Small molecules in leaves versus germinated acorns of holm oak (Quercus ilex) seedlings

Holm oak seedlings were grown for four months from acorns of one tree in a controlled chamber. Leaves were compared with the germinated acorn, the reserve organ that supplies starch-derived sugars and stored nitrogen to the growing seedling. Both were analysed by GC-MS after methanol, chloroform and water extraction.

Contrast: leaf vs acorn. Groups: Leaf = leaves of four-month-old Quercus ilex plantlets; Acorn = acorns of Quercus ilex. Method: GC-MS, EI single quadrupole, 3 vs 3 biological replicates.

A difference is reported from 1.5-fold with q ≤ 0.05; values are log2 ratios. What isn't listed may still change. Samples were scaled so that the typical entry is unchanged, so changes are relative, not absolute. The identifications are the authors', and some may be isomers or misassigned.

Of 61 compounds compared, 15 were higher and 21 lower in “Leaf” than in “Acorn”.

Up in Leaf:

| Compound | Log2 ratio | q |
| --- | --- | --- |
| Galacturonic acid | +7.3 | 6e-06 |
| Citric acid | +7.0 | 2e-06 |
| Glucose 6-phosphate | +3.8 | 1e-05 |
| Catechin | +3.0 | 0.0008 |
| Rhamnose | +2.2 | 0.0003 |
| Glyceric acid | +2.2 | 0.04 |
| Maleic acid | +1.6 | 0.008 |
| Glutamic acid | +1.4 | 0.0006 |
| Succinic acid | +1.4 | 0.005 |
| Quinic acid | +1.2 | 0.0008 |
| Linoleic acid | +1.1 | 0.02 |
| Viburnitol | +1.1 | 0.003 |

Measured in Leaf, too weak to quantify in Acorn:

| Name | Replicates detected |
| --- | --- |
| Epigallocatechin | 3/3 |
| Ascorbic acid | 3/3 |
| Cellobiose | 3/3 |

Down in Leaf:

| Compound | Log2 ratio | q |
| --- | --- | --- |
| GABA | -5.0 | 6e-06 |
| Maltose | -4.4 | 0.0003 |
| Galactonic acid | -2.8 | 0.008 |
| Valine | -2.7 | 0.0004 |
| Sucrose | -2.6 | 8e-05 |
| Aspartic acid | -2.5 | 0.03 |
| Galactose | -2.2 | 0.0002 |
| Mannitol | -2.0 | 0.003 |
| Maltotriose | -2.0 | 0.002 |
| Leucine | -1.9 | 0.003 |
| Sorbitol | -1.2 | 0.006 |
| Melibiose | -1.1 | 0.04 |
| Alanine | -1.1 | 0.003 |
| Asparagine | -0.8 | 0.02 |
| Gallic acid | -0.8 | 0.03 |
| Proline | -0.8 | 0.02 |

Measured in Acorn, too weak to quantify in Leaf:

| Metabolite | Replicates detected |
| --- | --- |
| Pyroglutamic acid | 3/3 |
| Fructose | 3/3 |
| Phenylalanine | 3/3 |
| Glucaric acid | 3/3 |
| Arabinose | 3/3 |

Leaves are far higher in galacturonic acid, a cell-wall pectin building block, and in citric acid and glucose 6-phosphate. Epigallocatechin and ascorbic acid were detected in leaves but not in the acorn. The acorn is richer in GABA, maltose, sucrose and aspartic acid, in line with starch and nitrogen reserves being mobilised from the cotyledons.